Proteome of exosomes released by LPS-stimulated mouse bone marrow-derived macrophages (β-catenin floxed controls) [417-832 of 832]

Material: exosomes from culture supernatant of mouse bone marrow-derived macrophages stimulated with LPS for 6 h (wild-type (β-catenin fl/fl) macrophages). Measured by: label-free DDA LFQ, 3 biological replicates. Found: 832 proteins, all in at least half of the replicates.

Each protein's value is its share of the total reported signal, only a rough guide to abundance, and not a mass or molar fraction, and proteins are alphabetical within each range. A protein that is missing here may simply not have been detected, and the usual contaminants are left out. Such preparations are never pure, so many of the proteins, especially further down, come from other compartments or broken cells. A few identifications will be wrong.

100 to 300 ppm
Costars family protein ABRACL (Abracl); 3-ketoacyl-CoA thiolase A, peroxisomal (Acaa1a/Acaa1b); Cytoplasmic aconitate hydratase (Aco1); Cytosolic acyl coenzyme A thioester hydrolase (Acot7); Alpha-actinin-1 (Actn1); Beta-centractin (Actr1b); Disintegrin and metalloproteinase domain-containing protein 17 (Adam17); Adhesion G protein-coupled receptor E1 (Adgre1); Adenosine kinase (Adk); ADP-ribosylhydrolase ARH1 (Adprh); Adenylosuccinate synthetase isozyme 1 (Adss1); Activator of 90 kDa heat shock protein ATPase homolog 1 (Ahsa1); Adenylate kinase 2, mitochondrial (Ak2).
Aldose reductase-related protein 2 (Akr1b8); Aldehyde dehydrogenase family 16 member A1 (Aldh16a1); Aldehyde dehydrogenase family 3 member B1 (Aldh3b1); Annexin A7 (Anxa7); Amine oxidase [copper-containing] 3 (Aoc3/Aoc2); ADP-ribosylation factor 6 (Arf6); Actin-related protein 2/3 complex subunit 5 (Arpc5); V-type proton ATPase subunit H (Atp6v1h); Beta-1,4-galactosyltransferase 1 (B4galt1); Beta-1,4-glucuronyltransferase 1 (B4gat1); Brain acid soluble protein 1 (Basp1); Bleomycin hydrolase (Blmh); Complement C1r-A subcomponent (C1ra/C1rb).
C5a anaphylatoxin chemotactic receptor 1 (C5ar1); Cullin-associated NEDD8-dissociated protein 1 (Cand1); Calnexin (Canx); Calpain-2 catalytic subunit (Capn2); C-C motif chemokine 9 (Ccl9); Tumor necrosis factor receptor superfamily member 5 (Cd40); B-cell differentiation antigen CD72 (Cd72); Chloride intracellular channel protein 4 (Clic4); Collagen alpha-1(II) chain (Col2a1); Coatomer subunit gamma-1 (Copg1); COP9 signalosome complex subunit 2 (Cops2); Coronin-7 (Coro7); Copine-1 (Cpne1).
Citrate synthase, mitochondrial (Cs); Exportin-2 (Cse1l); Cytochrome b-245 light chain (Cyba); Drebrin-like protein (Dbnl); Dolichyl-diphosphooligosaccharide--protein glycosyltransferase 48 kDa subunit (Ddost); Spliceosome RNA helicase Ddx39b (Ddx39b/Ddx39a); ATP-dependent RNA helicase DDX3X (Ddx3x/D1Pas1/Ddx3y); Probable ATP-dependent RNA helicase DDX5 (Ddx5); Deoxyribose-phosphate aldolase (Dera); Dihydrolipoyllysine-residue succinyltransferase component of 2-oxoglutarate dehydrogenase complex, mitochondrial (Dlst); Dipeptidyl peptidase 3 (Dpp3); EGF-containing fibulin-like extracellular matrix protein 1 (Efemp1); EF-hand domain-containing protein D2 (Efhd2).
Eukaryotic translation initiation factor 3 subunit B (Eif3b); Eukaryotic translation initiation factor 3 subunit C (Eif3c); Eukaryotic translation initiation factor 3 subunit D (Eif3d); Eukaryotic translation initiation factor 3 subunit E (Eif3e); Eukaryotic translation initiation factor 3 subunit F (Eif3f); Eukaryotic translation initiation factor 3 subunit H (Eif3h); Eukaryotic translation initiation factor 3 subunit L (Eif3l); Eukaryotic translation initiation factor 6 (Eif6); EMILIN-2 (Emilin2); Bifunctional glutamate/proline--tRNA ligase (Eprs1); Endoplasmic reticulum resident protein 29 (Erp29); Ezrin (Ezr); Coagulation factor X (F10).
N-acetylgalactosamine-6-sulfatase (Galns); Neutral alpha-glucosidase AB (Ganab); Alpha-galactosidase A (Gla); Glutamate dehydrogenase 1, mitochondrial (Glud1); Guanine nucleotide-binding protein G(i) subunit alpha-3 (Gnai3); Aspartate aminotransferase, cytoplasmic (Got1); Aspartate aminotransferase, mitochondrial (Got2); Glutathione peroxidase 3 (Gpx3); Growth factor receptor-bound protein 2 (Grb2); Gasdermin-D (Gsdmd); Glutathione S-transferase A3 (Gsta3/Gsta4); Hematopoietic lineage cell-specific protein (Hcls1); Hexokinase-2 (Hk2).
Heterogeneous nuclear ribonucleoprotein A1 (Hnrnpa1); Heterogeneous nuclear ribonucleoprotein A/B (Hnrnpab); Heterogeneous nuclear ribonucleoprotein D0 (Hnrnpd/Hnrnpdl); Heterogeneous nuclear ribonucleoprotein H (Hnrnph1/Hnrnph2); Heterogeneous nuclear ribonucleoprotein L (Hnrnpl); Hypoxanthine-guanine phosphoribosyltransferase (Hprt1); Stress-70 protein, mitochondrial (Hspa9); 60 kDa heat shock protein, mitochondrial (Hspd1); Serine protease HTRA1 (Htra1); Isocitrate dehydrogenase [NADP], mitochondrial (Idh2); Importin-5 (Ipo5); Integrin beta-5 (Itgb5); Laminin subunit beta-1 (Lamb1).
Laminin subunit gamma-1 (Lamc1); Cytosol aminopeptidase (Lap3); Leucine--tRNA ligase, cytoplasmic (Lars1); LIM and SH3 domain protein 1 (Lasp1); Vesicular integral-membrane protein VIP36 (Lman2); Leukotriene A-4 hydrolase (Lta4h); Acyl-protein thioesterase 2 (Lypla2); Lysozyme C-1 (Lyz1); Core histone macro-H2A.1 (Macroh2a1); Mitogen-activated protein kinase 14 (Mapk14); Microtubule-associated protein RP/EB family member 2 (Mapre2); Microfibril-associated glycoprotein 4 (Mfap4); Macrophage mannose receptor 1 (Mrc1).
C-type mannose receptor 2 (Mrc2); Unconventional myosin-If (Myo1f); Unconventional myosin-Ig (Myo1g); Nascent polypeptide-associated complex subunit alpha (Naca); Alpha-soluble NSF attachment protein (Napa); Neutrophil cytosol factor 2 (Ncf2); Neutrophil cytosol factor 4 (Ncf4); Puromycin-sensitive aminopeptidase (Npepps); Neuropilin-2 (Nrp2); Cytosolic 5'-nucleotidase 3A (Nt5c3a); 2'-5'-oligoadenylate synthase 1A (Oas1a); Mimecan (Ogn); Succinyl-CoA:3-ketoacid coenzyme A transferase 1, mitochondrial (Oxct1).
Proliferation-associated protein 2G4 (Pa2g4); Bifunctional phosphoribosylaminoimidazole carboxylase/phosphoribosylaminoimidazole succinocarboxamide synthetase (Paics); Programmed cell death protein 6 (Pdcd6); Phosphatidylinositol-binding clathrin assembly protein (Picalm); 1-phosphatidylinositol 4,5-bisphosphate phosphodiesterase gamma-2 (Plcg2); Plectin (Plec); Peptidyl-prolyl cis-trans isomerase B (Ppib); Serine/threonine-protein phosphatase PP1-alpha catalytic subunit (Ppp1ca); cAMP-dependent protein kinase catalytic subunit beta (Prkacb/Prkaca); Proteasome subunit beta type-7 (Psmb7); Proteasome subunit beta type-9 (Psmb9); 26S proteasome regulatory subunit 7 (Psmc2); 26S proteasome regulatory subunit 6A (Psmc3).
26S proteasome regulatory subunit 6B (Psmc4); 26S proteasome regulatory subunit 8 (Psmc5); 26S proteasome non-ATPase regulatory subunit 14 (Psmd14); 26S proteasome non-ATPase regulatory subunit 2 (Psmd2); 26S proteasome non-ATPase regulatory subunit 6 (Psmd6); Ras-related protein Rab-18 (Rab18); Ras-related C3 botulinum toxin substrate 1 (Rac1/Rac3); Ras-related protein Rap-2c (Rap2c); Arginine--tRNA ligase, cytoplasmic (Rars1); Histone-binding protein RBBP4 (Rbbp4); RNA-binding protein 3 (Rbm3); Regucalcin (Rgn); Ribonuclease 4 (Rnase4).
Large ribosomal subunit protein uL16 (Rpl10/Rpl10l); Large ribosomal subunit protein eL13 (Rpl13); Large ribosomal subunit protein eL15 (Rpl15); Large ribosomal subunit protein uL22 (Rpl17); Large ribosomal subunit protein eL19 (Rpl19); Large ribosomal subunit protein eL27 (Rpl27); Large ribosomal subunit protein uL15 (Rpl27a); Large ribosomal subunit protein uL18 (Rpl5); Large ribosomal subunit protein uL2 (Rpl8); Dolichyl-diphosphooligosaccharide--protein glycosyltransferase subunit 1 (Rpn1); Small ribosomal subunit protein uS11 (Rps14); Small ribosomal subunit protein uS9 (Rps16); Small ribosomal subunit protein uS12 (Rps23).
Small ribosomal subunit protein uS3 (Rps3); Small ribosomal subunit protein eS6 (Rps6); Small ribosomal subunit protein eS7 (Rps7); Small ribosomal subunit protein uS4 (Rps9); RNA-splicing ligase RtcB homolog (Rtcb); Protein S100-A10 (S100a10); Protein S100-A6 (S100a6); Small COPII coat GTPase SAR1A (Sar1a); Semaphorin-4A (Sema4a); SH3 domain-binding glutamic acid-rich-like protein 3 (Sh3bgrl3); Serine hydroxymethyltransferase, mitochondrial (Shmt2); Solute carrier family 25 member 3 (Slc25a3); Solute carrier family 2, facilitated glucose transporter member 1 (Slc2a1).
Amino acid transporter heavy chain SLC3A2 (Slc3a2); Small nuclear ribonucleoprotein-associated protein B (Snrpb/Snrpn); Small nuclear ribonucleoprotein Sm D1 (Snrpd1); Small nuclear ribonucleoprotein Sm D3 (Snrpd3); Sorting nexin-5 (Snx5); Serine/arginine-rich splicing factor 3 (Srsf3); Heterogeneous nuclear ribonucleoprotein Q (Syncrip); Synaptophysin-like protein 1 (Sypl1); Toll-like receptor 2 (Tlr2); Transmembrane emp24 domain-containing protein 10 (Tmed10); Transmembrane emp24 domain-containing protein 9 (Tmed9); Transformer-2 protein homolog beta (Tra2b); Transient receptor potential cation channel subfamily V member 2 (Trpv2).
Twinfilin-1 (Twf1); NEDD8-conjugating enzyme Ubc12 (Ube2m); UDP-glucose 6-dehydrogenase (Ugdh); Vasodilator-stimulated phosphoprotein (Vasp); Non-selective voltage-gated ion channel VDAC1 (Vdac1); von Willebrand factor (Vwf); Exportin-1 (Xpo1).

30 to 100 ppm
ATP-binding cassette sub-family E member 1 (Abce1); Aconitate hydratase, mitochondrial (Aco2); Long-chain-fatty-acid--CoA ligase 4 (Acsl4); Disintegrin and metalloproteinase domain-containing protein 10 (Adam10); Fructose-bisphosphate aldolase B (Aldob); N-acetylglucosamine-6-phosphate deacetylase (Amdhd2); Anoctamin-6 (Ano6); Annexin A11 (Anxa11); Acyloxyacyl hydrolase (Aoah); AP-1 complex subunit beta-1 (Ap1b1); Acylamino-acid-releasing enzyme (Apeh); Coatomer subunit delta (Arcn1); ADP-ribosylation factor 4 (Arf4); ADP-ribosylation factor-like protein 1 (Arl1); ADP-ribosylation factor-like protein 8B (Arl8b); Beta-arrestin-1 (Arrb1); Arrestin domain-containing protein 1 (Arrdc1); Argininosuccinate lyase (Asl); Asparagine synthetase [glutamine-hydrolyzing] (Asns); Ubiquitin-like-conjugating enzyme ATG3 (Atg3); Ubiquitin-like modifier-activating enzyme ATG7 (Atg7); Sarcoplasmic/endoplasmic reticulum calcium ATPase 2 (Atp2a2/Atp2a1); V-type proton ATPase 116 kDa subunit a 1 (Atp6v0a1); V-type proton ATPase subunit C 1 (Atp6v1c1); Mitotic checkpoint protein BUB3 (Bub3); Caspase-1 (Casp1); CD180 antigen (Cd180); CD9 antigen (Cd9); Cadherin-13 (Cdh13).
Chitinase-like protein 3 (Chil3/Chil4); Collagen alpha-2(VI) chain (Col6a2); Catechol O-methyltransferase (Comt); Coatomer subunit epsilon (Cope); COP9 signalosome complex subunit 5 (Cops5); Copine-2 (Cpne2); Tyrosine-protein kinase CSK (Csk); Pro-cathepsin H (Ctsh); CYFIP-related Rac1 interactor B (Cyrib/Cyria); DnaJ homolog subfamily B member 11 (Dnajb11); Dynamin-1-like protein (Dnm1l); Dedicator of cytokinesis protein 2 (Dock2); Dipeptidyl peptidase 2 (Dpp7); Cytoplasmic dynein 1 intermediate chain 2 (Dync1i2); Cytoplasmic dynein 1 light intermediate chain 1 (Dync1li1); Eukaryotic translation initiation factor 2 subunit 1 (Eif2s1); Eukaryotic translation initiation factor 3 subunit K (Eif3k); Eukaryotic translation initiation factor 3 subunit M (Eif3m); Echinoderm microtubule-associated protein-like 2 (Eml2); Exostosin-1 (Ext1); Prolyl endopeptidase FAP (Fap); Farnesyl pyrophosphate synthase (Fdps); Fumarate hydratase, mitochondrial (Fh); Formin-like protein 1 (Fmnl1); Fibromodulin (Fmod); Fascin (Fscn1); Trifunctional purine biosynthetic protein adenosine-3 (Gart); Guanine deaminase (Gda); ATPase GET3 (Get3).
Glutamine--fructose-6-phosphate aminotransferase [isomerizing] 1 (Gfpt1/Gfpt2); GDP-L-fucose synthase (Gfus); Lactoylglutathione lyase (Glo1); Glyoxalase domain-containing protein 4 (Glod4); GMP synthase [glutamine-hydrolyzing] (Gmps); Guanine nucleotide-binding protein G(s) subunit alpha isoforms short (Gnas); Eukaryotic peptide chain release factor GTP-binding subunit ERF3A (Gspt1); Histone H1.2 (H1-2/H1-3/H1-1/…); H-2 class II histocompatibility antigen, A beta chain (H2-Ab1); H-2 class I histocompatibility antigen, Q7 alpha chain (H2-Q7/H2-Q9); Trifunctional enzyme subunit alpha, mitochondrial (Hadha); Histidine--tRNA ligase, cytoplasmic (Hars1); High mobility group protein B1 (Hmgb1); Heme oxygenase 1 (Hmox1); Hippocalcin-like protein 1 (Hpcal1); Hypoxia up-regulated protein 1 (Hyou1); Isoleucine--tRNA ligase, cytoplasmic (Iars1); Insulin-like growth factor 2 (Igf2); Insulin-like growth factor-binding protein 4 (Igfbp4); Inosine-5'-monophosphate dehydrogenase 2 (Impdh2); Immunity-related GTPase family M protein 1 (Irgm1); Interferon-stimulated gene 20 kDa protein (Isg20); Integrin alpha-5 (Itga5); Integrin beta-1 (Itgb1); Voltage-gated potassium channel subunit beta-2 (Kcnab2); Kinesin-1 heavy chain (Kif5b); Galectin-9 (Lgals9); Prelamin-A/C (Lmna); Leucine-rich repeat-containing protein 59 (Lrrc59).
Mannosyl-oligosaccharide 1,2-alpha-mannosidase IA (Man1a1); Alpha-mannosidase 2 (Man2a1); Epididymis-specific alpha-mannosidase (Man2b2); Myristoylated alanine-rich C-kinase substrate (Marcks); Mannan-binding lectin serine protease 1 (Masp1); S-adenosylmethionine synthase isoform type-1 (Mat1a); S-adenosylmethionine synthase isoform type-2 (Mat2a); NADP-dependent malic enzyme (Me1); Neutrophil collagenase (Mmp8); Macrophage scavenger receptor types I and II (Msr1); Monofunctional C1-tetrahydrofolate synthase, mitochondrial (Mthfd1l); Myotrophin (Mtpn); Myeloid-associated differentiation marker (Myadm); Myoferlin (Myof); N-alpha-acetyltransferase 15, NatA auxiliary subunit (Naa15); N-acetylneuraminate-9-phosphate synthase (Nans); Neural cell adhesion molecule 1 (Ncam1); Neutral cholesterol ester hydrolase 1 (Nceh1); Neutrophil cytosol factor 1 (Ncf1); Neuropilin-1 (Nrp1); Vesicle-fusing ATPase (Nsf); 5'(3')-deoxyribonucleotidase, cytosolic type (Nt5c); Nuclear transport factor 2 (Nutf2); 2'-5'-oligoadenylate synthase 3 (Oas3); Obg-like ATPase 1 (Ola1); Ig gamma-3 chain C region (P03987); Beta-parvin (Parvb/Parva); Poly(rC)-binding protein 2 (Pcbp2/Pcbp3); Protein disulfide-isomerase A6 (Pdia6).
ATP-dependent 6-phosphofructokinase, platelet type (Pfkp); Phosphoglucomutase-1 (Pgm1); Phosphatidylinositol transfer protein alpha isoform (Pitpna); Multifunctional procollagen lysine hydroxylase and glycosyltransferase LH3 (Plod3); NADPH--cytochrome P450 reductase (Por); Lysosomal Pro-X carboxypeptidase (Prcp); Protein kinase C beta type (Prkcb); Protein arginine N-methyltransferase 1 (Prmt1); Ribose-phosphate pyrophosphokinase 1 (Prps1/Prps2); Phosphoserine aminotransferase (Psat1); 26S proteasome regulatory subunit 4 (Psmc1); 26S proteasome non-ATPase regulatory subunit 1 (Psmd1); 26S proteasome non-ATPase regulatory subunit 13 (Psmd13); Polypyrimidine tract-binding protein 1 (Ptbp1); Apoptosis-associated speck-like protein containing a CARD (Pycard); Glutamine--tRNA ligase (Qars1); Ras-related protein Rab-21 (Rab21); Ras-related protein Rab-35 (Rab35); Ras-related protein Rab-5B (Rab5b); Ras-related protein Rab-8A (Rab8a); Ras-related protein Ral-B (Ralb/Rala); Ran-specific GTPase-activating protein (Ranbp1); Protein RCC2 (Rcc2); N-acylglucosamine 2-epimerase (Renbp); Antiviral innate immune response receptor RIG-I (Rigi); E3 ubiquitin-protein ligase RNF213 (Rnf213); Protein XRP2 (Rp2); Large ribosomal subunit protein uL1 (Rpl10a); Large ribosomal subunit protein uL11 (Rpl12).
Large ribosomal subunit protein eL18 (Rpl18); Large ribosomal subunit protein eL24 (Rpl24); Large ribosomal subunit protein eL34 (Rpl34); Large ribosomal subunit protein eL8 (Rpl7a); Large ribosomal subunit protein uL6 (Rpl9); Large ribosomal subunit protein P1 (Rplp1); Small ribosomal subunit protein eS12 (Rps12); Small ribosomal subunit protein eS24 (Rps24); Retinoid-inducible serine carboxypeptidase (Scpep1); Serine protease inhibitor A3K (Serpina3k); Serpin H1 (Serpinh1); Splicing factor 3B subunit 3 (Sf3b3); Splicing factor, proline- and glutamine-rich (Sfpq); Choline transporter-like protein 1 (Slc44a1); Cationic amino acid transporter 2 (Slc7a2); Antileukoproteinase (Slpi); Staphylococcal nuclease domain-containing protein 1 (Snd1); Small nuclear ribonucleoprotein E (Snrpe); Sorting nexin-12 (Snx12/Snx3); Serine/arginine-rich splicing factor 10 (Srsf10); Translocon-associated protein subunit delta (Ssr4); Stress-induced-phosphoprotein 1 (Stip1); Serine/threonine-protein kinase 24 (Stk24/Stk25/Stk26); Syntaxin-binding protein 2 (Stxbp2); Syntaxin-binding protein 3 (Stxbp3); Surfeit locus protein 4 (Surf4); Tapasin (Tapbp); Threonine--tRNA ligase 1, cytoplasmic (Tars1); Teneurin-1 (Tenm1).
Protein THEMIS2 (Themis2); Transmembrane 9 superfamily member 3 (Tm9sf3); Tenascin (Tnc); Tumor necrosis factor (Tnf); Torsin-3A (Tor3a); Tripeptidyl-peptidase 1 (Tpp1); Elongation factor Tu, mitochondrial (Tufm); E3 ubiquitin-protein ligase UBR4 (Ubr4); Ubiquitin carboxyl-terminal hydrolase 14 (Usp14); Ubiquitin carboxyl-terminal hydrolase 9X (Usp9x); Prefoldin subunit 3 (Vbp1); Tryptophan--tRNA ligase, cytoplasmic (Wars1); Actin-binding protein WASF2 (Wasf2/Wasf1); Xylosyltransferase 2 (Xylt2).

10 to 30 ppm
Alanine--tRNA ligase, cytoplasmic (Aars1); Cytosolic 10-formyltetrahydrofolate dehydrogenase (Aldh1l1); Rho GTPase-activating protein 17 (Arhgap17); Sodium/potassium-transporting ATPase subunit alpha-3 (Atp1a3/Atp1a2); V-type proton ATPase subunit S1 (Atp6ap1); V-type proton ATPase 16 kDa proteolipid subunit c (Atp6v0c); V-type proton ATPase subunit F (Atp6v1f); C-C motif chemokine 4 (Ccl4); Cartilage oligomeric matrix protein (Comp); ATP-dependent RNA helicase DDX1 (Ddx1); ATP-dependent RNA helicase A (Dhx9); Protein diaphanous homolog 1 (Diaph1); Desmoplakin (Dsp); Endoplasmic reticulum aminopeptidase 1 (Erap1); Electron transfer flavoprotein subunit alpha, mitochondrial (Etfa); Peptidyl-prolyl cis-trans isomerase FKBP4 (Fkbp4); Protein flightless-1 homolog (Flii); Guanine nucleotide-binding protein G(q) subunit alpha (Gnaq/Gna11); Glutathione S-transferase Mu 5 (Gstm5); Interferon-induced very large GTPase 1 (Gvin1); Hexokinase-1 (Hk1); Peroxisomal multifunctional enzyme type 2 (Hsd17b4); E3 ubiquitin-protein ligase KCMF1 (Kcmf1); Laminin subunit alpha-1 (Lama1).
Mitogen-activated protein kinase 1 (Mapk1); Alpha-N-acetylgalactosaminidase (Naga); Protein Niban 1 (Niban1); Serine/threonine-protein kinase OSR1 (Oxsr1); 6-phosphogluconolactonase (Pgls); Phosphoinositide 3-kinase adapter protein 1 (Pik3ap1); Serine/threonine-protein phosphatase 6 catalytic subunit (Ppp6c); Paxillin (Pxn); Sulfhydryl oxidase 1 (Qsox1); Rap1 GTPase-GDP dissociation stimulator 1 (Rap1gds1); Ras-related protein Rap-2a (Rap2a); Small COPII coat GTPase SAR1B (Sar1b); Serine-threonine kinase receptor-associated protein (Strap); Ubiquitin carboxyl-terminal hydrolase 5 (Usp5); Vacuolar protein sorting-associated protein 37B (Vps37b).